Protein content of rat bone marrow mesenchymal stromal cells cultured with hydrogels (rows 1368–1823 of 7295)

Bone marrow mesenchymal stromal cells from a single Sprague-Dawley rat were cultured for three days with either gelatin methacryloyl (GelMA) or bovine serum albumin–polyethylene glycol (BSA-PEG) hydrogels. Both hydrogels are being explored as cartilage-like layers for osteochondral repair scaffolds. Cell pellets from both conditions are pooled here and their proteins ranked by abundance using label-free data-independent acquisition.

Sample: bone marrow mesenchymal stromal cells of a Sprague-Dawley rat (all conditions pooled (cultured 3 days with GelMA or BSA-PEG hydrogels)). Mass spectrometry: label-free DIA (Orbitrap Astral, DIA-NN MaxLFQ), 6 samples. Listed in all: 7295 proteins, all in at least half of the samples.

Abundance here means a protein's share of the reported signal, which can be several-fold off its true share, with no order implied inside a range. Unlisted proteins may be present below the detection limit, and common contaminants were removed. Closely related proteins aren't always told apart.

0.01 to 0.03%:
  Ras-related protein Rab-18 (AABR07068154.1)
  Very long-chain specific acyl-CoA dehydrogenase, mitochondrial (Acadvl)
  Acetyl-CoA acetyltransferase, cytosolic (Acat2)
  Acyl-CoA binding domain containing 3 (Acbd3)
  ATP-citrate synthase (Acly)
  Acyl-CoA thioesterase 7 (Acot7)
  acid phosphatase (Acp6)
  ADP-dependent glucokinase (Adpgk)
  Aminoacyl tRNA synthase complex-interacting multifunctional protein 2 (Aimp2)
  CD166 antigen (Alcam)
  Fructose-bisphosphate aldolase (Aldoart2)
  dolichyl-phosphate beta-glucosyltransferase (Alg5)
  Alkaline phosphatase, tissue-nonspecific isozyme (Alpl)
  Anaphase-promoting complex subunit 4 (Anapc4)
  Anaphase-promoting complex subunit 5 (Anapc5)
  Ankyrin repeat domain 17 (Ankrd17)
  Annexin (Anxa11)
  Annexin (Anxa7)
  Apolipoprotein D (Apod)
  Amyloid-beta precursor protein (App)
  ADP-ribosylation factor 2 (Arf2)
  ADP-ribosylation factor 6 (Arf6)
  Atlastin GTPase 2 (Atl2)
  Beta-2-microglobulin (B2m)
  2-oxoisovalerate dehydrogenase subunit alpha, mitochondrial (Bckdha)
  Mitochondrial fission regulator 2 (Bclaf1)
  Biliverdin reductase B (Blvrb)
  Mitotic checkpoint protein BUB3 (Bub3)
  eIF5-mimic protein 2 (Bzw1)
  Complement C1q tumor necrosis factor-related protein 5 (C1qtnf5)
  Calcium-regulated heat stable protein 1 (Carhsp1)
  Catalase (Cat)
  Coiled-coil domain-containing protein 80 (Ccdc80)
  ADP-ribosyl cyclase/cyclic ADP-ribose hydrolase 1 (Cd38)
  Translation initiation factor eIF2 assembly protein (Cdc123)
  Hsp90 co-chaperone Cdc37 (Cdc37)
  Cadherin 11 (Cdh11)
  Chloride intracellular channel protein 5 (Clic5)
  Clathrin interactor 1 (Clint1)
  CKLF-like MARVEL transmembrane domain containing 3 (Cmtm3)
  Collagen type IV alpha 1 chain (Col4a1)
  Collagen type V alpha 1 chain (Col5a1)
  Catechol-O-methyltransferase domain containing 1 (Comtd1)
  COP9 signalosome complex subunit 6 (Cops6)
  Carboxypeptidase D (Cpd)
  Protein disulfide isomerase Creld2 (Creld2)
  Exportin-2 (Cse1l)
  Casein kinase II subunit beta (Csnk2b)
  Catenin beta-1 (Ctnnb1)
  CutA divalent cation tolerance homolog (Cuta)
  Cytochrome b5 (Cyb5a)
  Disabled homolog 2 (Dab2)
  Dynactin subunit 1 (Dctn1)
  Putative hydrolase DDAH2 (Ddah2)
  DNA damage-binding protein 1 (Ddb1)
  Spliceosome RNA helicase DDX39B (Ddx39b)
  RNA helicase (Dhx9)
  H/ACA ribonucleoprotein complex subunit DKC1 (Dkc1)
  Disks large homolog 1 (Dlg1)
  DnaJ heat shock protein family (Hsp40) member A2 (Dnaja2)
  DnaJ homolog subfamily C member 25 (Dnajc25)
  Dynein light chain roadblock-type 1 (Dynlrb1)
  Enoyl-CoA hydratase domain-containing protein 3, mitochondrial (Echdc3)
  Endothelial differentiation-related factor 1 (Edf1)
  EF-hand domain-containing protein D2 (Efhd2)
  Eukaryotic translation initiation factor 3 subunit D (Eif3d)
  Eukaryotic translation initiation factor 3 subunit H (Eif3h)
  Eukaryotic translation initiation factor 3 subunit I (Eif3i)
  Eukaryotic translation initiation factor 3 subunit L (Eif3l)
  Eukaryotic initiation factor 4A-III (Eif4a3)
  Eukaryotic translation initiation factor 4 gamma 1 (Eif4g1)
  Elongin-C (Eloc)
  Beta-enolase (Eno3)
  Aminopeptidase (Enpep)
  Eukaryotic translation initiation factor 5 (ENSRNOG00000062798)
  UDP-glucose glycoprotein glucosyltransferase 2 (ENSRNOG00000063112)
  Cysteine-rich protein 2 (ENSRNOG00000063576)
  Extended synaptotagmin 1 (Esyt1)
  ETHE1, persulfide dioxygenase (Ethe1)
  Fatty acid-binding protein, adipocyte (Fabp4)
  Protein FAM136A (Fam136a)
  Flotillin-1 (Flot1)
  Flotillin (Flot2)
  Fibronectin type III domain containing 3B (Fndc3b)
  H/ACA ribonucleoprotein complex subunit 1 (Gar1)
  Glycine cleavage system H protein, mitochondrial (Gcsh)
  GLI pathogenesis-related 2 (Glipr2)
  Glycosylated lysosomal membrane protein (Glmp)
  Glyoxalase domain-containing protein 4 (Glod4)
  Glutaredoxin 5 (Glrx5)
  Guanine nucleotide-binding protein subunit alpha-13 (Gna13)
  Guanine nucleotide-binding protein-like 3 (Gnl3)
  Golgin A1 (Golga1)
  Golgin B1 (Golgb1)
  Aspartate aminotransferase (Got1)
  GrpE protein homolog 1, mitochondrial (Grpel1)
  Glutathione reductase (Gsr)
  Glutathione S-transferase omega-1 (Gsto1)
  Histidine--tRNA ligase, cytoplasmic (Hars1)
  Histone deacetylase 2 (Hdac2)
  Histone deacetylase 3 (Hdac3)
  Huntingtin interacting protein 1 (Hip1)
  Histocompatibility minor 13 (Hm13)
  High mobility group protein HMG-I/HMG-Y (Hmga1)
  Heterogeneous nuclear ribonucleoprotein L-like (Hnrnpll)
  Estradiol 17-beta-dehydrogenase 11 (Hsd17b11)
  Heat shock protein family A (Hsp70) member 4 like (Hspa4l)
  Heat shock protein family B (small) member 7 (Hspb7)
  Insulin degrading enzyme (Ide)
  Insulin-like growth factor 2 mRNA binding protein 2 (Igf2bp2)
  Insulin-like growth factor 2 receptor (Igf2r)
  Interleukin enhancer binding factor 2 (Ilf2)
  Inositol-1-monophosphatase (Impa1)
  Inverted formin 2 (Inf2)
  Integrin alpha-1 (Itga1)
  Inosine triphosphate pyrophosphatase (Itpa)
  Junctional adhesion molecule C (Jam3)
  KN motif and ankyrin repeat domains 1 (Kank1)
  KN motif and ankyrin repeat domain-containing protein 2 (Kank2)
  Mitochondrial ribosomal protein S36 (Kgd4)
  Kinectin 1 (Ktn1)
  Laminin subunit alpha 4 (Lama4)
  Ragulator complex protein LAMTOR5 (Lamtor5)
  Galectin-3-binding protein (Lgals3bp)
  LIM and senescent cell antigen-like-containing domain protein (Lims1)
  Leucine-rich PPR motif-containing protein, mitochondrial (Lrpprc)
  Leucine zipper protein 1 (Luzp1)
  Cation-dependent mannose-6-phosphate receptor (M6pr)
  Endoplasmic reticulum mannosyl-oligosaccharide 1,2-alpha-mannosidase (Man1b1)
  Alpha-mannosidase (Man2b1)
  Microtubule-associated protein 1 light chain 3 alpha (Map1lc3a)
  Mitogen-activated protein kinase 1 (Mapk1)
  S-adenosylmethionine synthase (Mat2a)
  Microfibril associated protein 5 (Mfap5)
  MIA SH3 domain ER export factor 3 (Mia3)
  Mannosyl-oligosaccharide glucosidase (Mogs)
  Mitochondrial pyruvate carrier 2 (Mpc2)
  Mitochondrial ribosomal protein L12 (Mrpl12)
  Nicotinamide phosphoribosyltransferase (Nampt)
  Alpha-soluble NSF attachment protein (Napa)
  NADH dehydrogenase [ubiquinone] 1 alpha subcomplex subunit 10, mitochondrial (Ndufa10)
  NADH dehydrogenase [ubiquinone] 1 alpha subcomplex subunit 10, mitochondrial (Ndufa10l1)
  NADH dehydrogenase [ubiquinone] 1 alpha subcomplex subunit 12 (Ndufa12)
  NADH dehydrogenase [ubiquinone] 1 alpha subcomplex subunit 5 (Ndufa5)
  NADH dehydrogenase [ubiquinone] 1 beta subcomplex subunit 3 (Ndufb3)
  NADH dehydrogenase [ubiquinone] 1 beta subcomplex subunit 5, mitochondrial (Ndufb5)
  NADH dehydrogenase [ubiquinone] 1 subunit C2 (Ndufc2)
  NADH dehydrogenase [ubiquinone] iron-sulfur protein 3, mitochondrial (Ndufs3)
  HECT-type E3 ubiquitin transferase (Nedd4l)
  NHL repeat containing 3 (Nhlrc3)
  Omega-amidase NIT2 (Nit2)
  Nucleolar and coiled-body phosphoprotein 1 (Nolc1)
  NOP2 nucleolar protein (Nop2)
  Nucleolar protein 56 (Nop56)
  Nucleolar protein 58 (Nop58)
  Aminopeptidase (Npepps)
  Neuroplastin (Nptn)
  Nuclear migration protein nudC (Nudc)
  Endoplasmic reticulum protein SC65 (P3h4)
  Prolyl 4-hydroxylase subunit alpha-3 (P4ha3)
  Serine/threonine-protein kinase PAK 1 (Pak1)
  Serine/threonine-protein kinase PAK 2 (Pak2)
  Pre-B-cell leukemia transcription factor-interacting protein 1 (Pbxip1)
  Propionyl-CoA carboxylase beta chain, mitochondrial (Pccb)
  Programmed cell death protein 6 (Pdcd6)
  Phosphoglycerate kinase (Pgk2)
  D-3-phosphoglycerate dehydrogenase (Phgdh)
  Phosphatidylinositol transfer protein alpha isoform (Pitpna)
  5'-3' exonuclease PLD3 (Pld3)
  Plasminogen receptor (KT) (Plgrkt)
  Mitochondrial-processing peptidase subunit beta (Pmpcb)
  PPFIA binding protein 1 (Ppfibp1)
  Peptidyl-prolyl cis-trans isomerase (Ppia)
  Serine/threonine-protein phosphatase 1 regulatory subunit 10 (Ppp1r10)
  PRA1 family protein (Praf2)
  26S proteasome non-ATPase regulatory subunit 2 (Psmd2)
  Proteasome (Prosome, macropain) 26S subunit, non-ATPase, 3 (Psmd3)
  26S proteasome non-ATPase regulatory subunit 4 (Psmd4)
  26S proteasome non-ATPase regulatory subunit 6 (Psmd6)
  Proteasome 26S subunit, non-ATPase 7 (Psmd7)
  26S proteasome non-ATPase regulatory subunit 8 (Psmd8)
  Paxillin (Pxn)
  glutamine--tRNA ligase (Qars1)
  KH domain-containing RNA-binding protein QKI (Qki)
  Ras-related protein Rab-18 (Rab18)
  Ras-related protein Rab-31 (Rab31)
  RAB3 GTPase activating non-catalytic protein subunit 2 (Rab3gap2)
  RNA binding motif protein 14 (Rbm14)
  RNA binding motif, single stranded interacting protein 2 (Rbms2)
  Regulator of chromosome condensation (Rcc1)
  Reversion-inducing-cysteine-rich protein with kazal motifs (Reck)
  Inactive rhomboid protein 1 (Rhbdf1)
  Receptor tyrosine kinase-like orphan receptor 2 (Ror2)
  Similar to 60S ribosomal protein L23a (Rpl23al9)
  RuvB-like 1 (Ruvbl1)
  SUMO-activating enzyme subunit 1 (Sae1)
  Scaffold attachment factor B (Safb)
  Sarcosine dehydrogenase (Sardh)
  Serine--tRNA ligase, cytoplasmic (Sars1)
  Saccharopine dehydrogenase-like oxidoreductase (Sccpdh)
  Sec1 family domain-containing protein 1 (Scfd1)
  Stromal cell-derived factor 2-like 1 (Sdf2l1)
  Signal peptidase complex catalytic subunit SEC11A (Sec11a)
  SEC23 interacting protein (Sec23ip)
  Septin (Septin5)
  Splicing factor 3A subunit 1 (Sf3a1)
  Splicing factor 3B, subunit 6 (Sf3b6)
  Endophilin-A2 (Sh3gl1)
  Serine hydroxymethyltransferase (Shmt1)
  Solute carrier family 12 member 2 (Slc12a2)
  Choline transporter-like protein (Slc44a1)
  Gamma-synuclein (Sncg)
  Small nuclear ribonucleoprotein U5 subunit 40 (Snrnp40)
  Sorting nexin 11 (Snx11)
  Sorting nexin (Snx6)
  Sorting nexin (Snx9)
  Sorbin and SH3 domain containing 1 (Sorbs1)
  Sorbin and SH3 domain containing 2 (Sorbs2)
  Sperm associated antigen 9 (Spag9)
  Sperm antigen with calponin homology and coiled-coil domains 1 (Specc1)
  Sorcin (Sri)
  Serine and arginine rich splicing factor 10 (Srsf10)
  Stathmin (Stmn1)
  Serine-threonine kinase receptor-associated protein (Strap)
  Syntaxin-7 (Stx7)
  Succinate--CoA ligase (Suclg2)
  Small ubiquitin-related modifier (Sumo2)
  Sushi domain containing 5 (Susd5)
  Supervillin (Svil)
  TATA-box binding protein associated factor 15 (Taf15)
  threonine--tRNA ligase (Tars1)
  very-long-chain enoyl-CoA reductase (Tecr)
  Mitochondrial import inner membrane translocase subunit Tim8 A (Timm8a)
  Calcium load-activated calcium channel (Tmco1)
  Tropomodulin 1 (Tmod1)
  Tensin 1 (Tns1)
  Translocase of outer mitochondrial membrane 5 (Tomm5)
  Mitochondrial import receptor subunit TOM70 (Tomm70)
  DNA topoisomerase 1 (Top1)
  Torsin-1A-interacting protein 1 (Tor1aip1)
  Tumor protein D54 (Tpd52l2)
  Nucleoprotein TPR (Tpr)
  RING-type E3 ubiquitin transferase (Trim3)
  Thyroid hormone receptor interactor 11 (Trip11)
  Tetraspanin (Tspan6)
  UDP-glucose glycoprotein glucosyltransferase 1 (Uggt1)
  UTP--glucose-1-phosphate uridylyltransferase (Ugp2)
  Cytochrome b-c1 complex subunit 6, mitochondrial (Uqcrh)
  Ubiquitin carboxyl-terminal hydrolase (Usp5)
  USP6 N-terminal like (Usp6nl)
  Utrophin (Utrn)
  Valine--tRNA ligase (Vars1)
  Vasodilator-stimulated phosphoprotein (Vasp)
  Vacuolar protein sorting-associated protein 41 homolog (Vps41)
  Xanthine dehydrogenase/oxidase (Xdh)
  X-prolyl aminopeptidase 1 (Xpnpep1)
  CAAX prenyl protease (Zmpste24)

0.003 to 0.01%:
  ABI family member 3 binding protein (Abi3bp)
  Complex I assembly factor ACAD9, mitochondrial (Acad9)
  Short-chain specific acyl-CoA dehydrogenase, mitochondrial (Acads)
  Apoptotic chromatin condensation inducer 1 (Acin1)
  ADAMTS-like protein 4 (Adamtsl4)
  Adenylate cyclase type 7 (Adcy7)
  Adenylosuccinate synthetase isozyme 2 (Adss2)
  Aflatoxin B1 aldehyde reductase member 2 (Akr7a2)
  Aldehyde dehydrogenase, cytosolic 1 (Aldh1a7)
  Aldehyde dehydrogenase family 3 member A2 (Aldh3a2)
  Delta-1-pyrroline-5-carboxylate dehydrogenase, mitochondrial (Aldh4a1)
  Annexin A3 (Anxa3)
  ADP-ribosylation factor GTPase-activating protein 3 (Arfgap3)
  ADP-ribosylation factor interacting protein 1 (Arfip1)
  Rho guanine nucleotide exchange factor 1 (Arhgef1)
  ATP synthase F(0) complex subunit k, mitochondrial (Atp5mk)
  V-type proton ATPase subunit E 1 (Atp6v1e1)
  Beta 3-glucosyltransferase (B3glct)
  D-beta-hydroxybutyrate dehydrogenase, mitochondrial (Bdh1)
  eIF5-mimic protein 1 (Bzw2)
  Complement C1s subcomponent (C1s)
  Carbonic anhydrase 4 (Ca4)
  Cell division cycle and apoptosis regulator 1 (Ccar1)
  CCN family member 3 (Ccn3)
  CDK5 regulatory subunit associated protein 3 (Cdk5rap3)
  Canopy FGF signaling regulator 3 (Cnpy3)
  Conserved oligomeric Golgi complex subunit 5 (Cog5)
  Collagen type XVIII alpha 1 chain (Col18a1)
  Collagen type IV alpha 2 chain (Col4a2)
  Collagen type VIII alpha 2 chain (Col8a2)
  Catechol O-methyltransferase (Comt)
  Carnitine O-palmitoyltransferase 2, mitochondrial (Cpt2)
  Cold shock domain-containing protein E1 (Csde1)
  Casein kinase I isoform gamma-1 (Csnk1g1)
  Cystathionine gamma-lyase (Cth)
  Death-associated protein 1 (Dap)
  Drebrin-like protein (Dbnl)
  D-glutamate cyclase (Dglucy)
  Dehydrogenase/reductase SDR family member 4 (Dhrs4)
  RNA helicase (Dhx15)
  Dmx-like 1 (Dmxl1)
  DnaJ homolog subfamily A member 1 (Dnaja1)
  Aspartyl aminopeptidase (Dnpep)
  116 kDa U5 small nuclear ribonucleoprotein component (Eftud2)
  Eukaryotic translation initiation factor 3 subunit C (Eif3c)
  Eukaryotic translation initiation factor 5 (Eif5)
  Embigin (Emb)
  Guanine nucleotide-binding protein G(I)/G(S)/G(T) subunit beta-1 (ENSRNOG00000069813)
  Ectonucleoside triphosphate diphosphohydrolase 5 (Entpd5)
  Epsin 2 (Epn2)
  Oxaloacetate tautomerase FAHD1, mitochondrial (Fahd1)
  Family with sequence similarity 114, member A1 (Fam114a1)
  Phenylalanine--tRNA ligase alpha subunit (Farsa)
  F-box only protein 6 (Fbxo6)
  IgG receptor FcRn large subunit p51 (Fcgrt)
  peptidylprolyl isomerase (Fkbp14)
  Peptidyl-prolyl cis-trans isomerase FKBP8 (Fkbp8)
  Far upstream element binding protein 3 (Fubp3)
  Frizzled-2 (Fzd2)
  Frizzled class receptor 7 (Fzd7)
  Gamma-aminobutyric acid receptor-associated protein-like 2 (Gabarapl2)
  galactokinase (Galk1)
  Growth arrest-specific protein 6 (Gas6)
  GCN1 activator of EIF2AK4 (Gcn1)
  Vitamin K-dependent gamma-carboxylase (Ggcx)
  Gap junction alpha-1 protein (Gja1)
  Guanine nucleotide-binding protein G(q) subunit alpha (Gnaq)
  Golgi SNAP receptor complex member 2 (Gosr2)
  Glutathione peroxidase 3 (Gpx3)
  Glutathione synthetase (Gss)
  Very-long-chain (3R)-3-hydroxyacyl-CoA dehydratase (Hacd2)
  High mobility group protein B2 (Hmgb2)
  High mobility group nucleosome binding domain 5 (Hmgn5)
  HCLS1 binding protein 3 (Hs1bp3)
  Heat shock factor-binding protein 1 (Hsbp1)
  isoleucine--tRNA ligase (Iars2)
  Importin 5 (Ipo5)
  Iron-sulfur cluster assembly enzyme (Iscu)
  Integrin alpha 3 variant A (Itga3)
  Junction plakoglobin (Jup)
  Importin subunit alpha (Kpna3)
  Laminin subunit alpha 5 (Lama5)
  Lamin B2 (Lmnb2)
  Leiomodin-1 (Lmod1)
  Endoplasmic reticulum junction formation protein lunapark (Lnpk)
  40S ribosomal protein S16 (LOC102548369)
  Lysyl oxidase homolog (Loxl2)
  Lysophospholipid acyltransferase 5 (Lpcat3)
  Volume-regulated anion channel subunit LRRC8A (Lrrc8a)
  LSM6 homolog, U6 small nuclear RNA and mRNA degradation associated (Lsm6)
  U6 snRNA-associated Sm-like protein LSm8 (Lsm8)
  Latent transforming growth factor beta binding protein 3 (Ltbp3)
  Tyrosine-protein kinase Lyn (Lyn)
  Acyl-protein thioesterase 2 (Lypla2)
  Amine oxidase (Maoa)
  Microtubule-associated protein 1B (Map1b)
  Mitogen-activated protein kinase 3 (Mapk3)
  Microtubule-associated protein RP/EB family member 3 (Mapre3)
  S-adenosylmethionine synthase (Mat2al1)
  Methyltransferase like 7A (Mettl7a)
  Matrix metalloproteinase-14 (Mmp14)
  MOB-like protein phocein (Mob4)
  Matrix remodeling associated 7 (Mxra7)
  Myosin IG (Myo1g)
  Myotilin-like (Myot)
  Neurocalcin-delta (Ncald)
  BOS complex subunit NCLN (Ncln)
  Nicastrin (Ncstn)
  NADH dehydrogenase [ubiquinone] 1 beta subcomplex subunit 1 (Ndufb1)
  NADH dehydrogenase [ubiquinone] 1 beta subcomplex subunit 8, mitochondrial (Ndufb8)
  NADH dehydrogenase [ubiquinone] iron-sulfur protein 5 (Ndufs5)
  Nidogen-2 (Nid2)
  Glioblastoma amplified sequence (Nipsnap2)
  Neurolysin, mitochondrial (Nln)
  5'-nucleotidase domain containing 3 (Nt5dc3)
  Nuclear ubiquitous casein and cyclin-dependent kinase substrate 1 (Nucks1)
  NudC domain-containing protein 2 (Nudcd2)
  Numb-like protein (Numbl)
  Nuclear pore complex protein Nup153 (Nup153)
  Nuclear pore complex protein Nup85 (Nup85)
  Nuclear pore complex protein Nup88 (Nup88)
  Nuclear pore complex protein Nup98-Nup96 (Nup98)
  OCIA domain-containing protein 1 (Ociad1)
  Obg-like ATPase 1 (Ola1)
  RT1 class I histocompatibility antigen, AA alpha chain (P16391)
  Poly [ADP-ribose] polymerase (Parp3)
  Proprotein convertase subtilisin/kexin type 5 (Pcsk5)
  Choline-phosphate cytidylyltransferase A (Pcyt1a)
  Phosducin-like protein 3 (Pdcl3)
  Phosphotyrosine interaction domain containing 1 (Pid1)
  Presequence protease, mitochondrial (Pitrm1)
  1-phosphatidylinositol 4,5-bisphosphate phosphodiesterase delta-1 (Plcd1)
  Perilipin (Plin3)
  Phosphomannomutase (Pmm2)
  PMS1 homolog 1, mismatch repair system component (Pms1)
  Protein O-glucosyltransferase 1 (Poglut1)
  Serum paraoxonase/arylesterase 2 (Pon2)
  NADPH--cytochrome P450 reductase (Por)
  Peptidyl-prolyl cis-trans isomerase D (Ppid)
  Protein phosphatase 1 regulatory subunit 7 (Ppp1r7)
  Neurabin-2 (Ppp1r9b)
  Prolactin regulatory element-binding protein (Preb)
  Vitamin K-dependent protein S (Pros1)
  Pre-mRNA processing factor 4 (Prpf4)
  Pre-mRNA processing factor 8 (Prpf8)
  Proteasome subunit alpha type (Psma7)
  Proteasome (Prosome, macropain) 26S subunit, non-ATPase, 12 (Psmd12)
  Poly(U)-binding-splicing factor PUF60 (Puf60)
  Pyrroline-5-carboxylate reductase 2 (Pycr2)
  Ras-related protein Rab-35 (Rab35)
  RAN GTPase activating protein 1 (Rangap1)
  RNA binding motif protein 39 (Rbm39)
  RNA binding motif, single stranded interacting protein 3 (Rbms3)
  RNA-binding protein with serine-rich domain 1 (Rnps1)
  Rho-associated protein kinase 1 (Rock1)
  Ribosomal protein (Rpl10al3)
  Ribosomal protein L22 like 1 (Rpl22l1)
  Large ribosomal subunit protein uL4 C-terminal domain-containing protein (Rpl4l1)
  Small ribosomal subunit protein uS4 (Rps9l2)
  Sorting and assembly machinery component 50 homolog (Samm50)
  45 kDa calcium-binding protein (Sdf4)
  Splicing factor 1 (Sf1)
  Splicing factor 3A subunit 2 (Sf3a2)
  Sarcoglycan, delta (Sgcd)
  Solute carrier family 12 member 7 (Slc12a7)
  Monocarboxylate transporter 1 (Slc16a1)
  Amino acid transporter (Slc1a4)
  Sodium-coupled neutral amino acid symporter 2 (Slc38a2)
  Smoothelin (Smtn)
  U1 small nuclear ribonucleoprotein C (Snrpc)
  Sorting nexin-2 (Snx2)
  SON DNA and RNA binding protein (Son)
  Signal peptidase complex subunit 1 (Spcs1)
  Serine and arginine rich splicing factor 11 (Srsf11)
  Serine and arginine rich splicing factor 4 (Srsf4)
  Serine/arginine-rich splicing factor 5 (Srsf5)
  FACT complex subunit SSRP1 (Ssrp1)
  Serine/threonine-protein kinase 24 (Stk24)
  Arylsulfatase (Sulf2)
  Spectrin repeat containing nuclear envelope protein 1 (Syne1)
  Tubulin folding cofactor B (Tbcb)
  Transforming growth factor beta-1-induced transcript 1 protein (Tgfb1i1)
  Mitochondrial import inner membrane translocase subunit Tim9 (Timm9)
  Tight junction protein 1 (Tjp1)
  Transmembrane emp24 domain-containing protein 5 (Tmed5)
  Voltage-gated monoatomic cation channel TMEM109 (Tmem109)
  Target of myb1 membrane trafficking protein (Tom1)
  SUMO-activating enzyme subunit 2 (Uba2)
  E2 ubiquitin-conjugating enzyme (Ube2k)
  Ubiquitin-conjugating enzyme E2 Z (Ube2z)
  Ubiquitin conjugation factor E4 A (Ube4a)
  Ubiquitin recognition factor in ER-associated degradation protein 1 (Ufd1)
  Ubiquitin-fold modifier 1 (Ufm1)
  UDP-glucuronosyltransferase 1A1 (Ugt1a1)
  Cytochrome b-c1 complex subunit 8 (Uqcrq)
  Vesicle-associated membrane protein 8 (Vamp8)
  Visinin-like protein 1 (Vsnl1)
  Transcriptional coactivator YAP1 (Yap1)
  Protein YIPF4 (Yipf4)